Phosphate butyryltransferase (ptb) in Clostridioides difficile

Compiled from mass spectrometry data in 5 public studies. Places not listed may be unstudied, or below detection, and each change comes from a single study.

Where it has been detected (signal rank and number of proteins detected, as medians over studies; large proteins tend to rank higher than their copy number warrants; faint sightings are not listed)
- spores: no. 51 of 1100 (1 study)
- cultured cells (Clostridioides difficile with Agathobacter rectalis): no. 79 of 1700 (1 study)
- cultured cells: no. 170 of 1600 (3 studies, 120 to 270)

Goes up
- Clostridioides difficile 630 grown anaerobically in mGAM medium | co-culture with Agathobacter rectalis vs mono-culture | 1.8x (n=4)
- spores of Clostridioides difficile 630 vs vegetative cells of Clostridioides difficile 630 grown in culture | spores vs vegetative cells | 3.1x (n=3)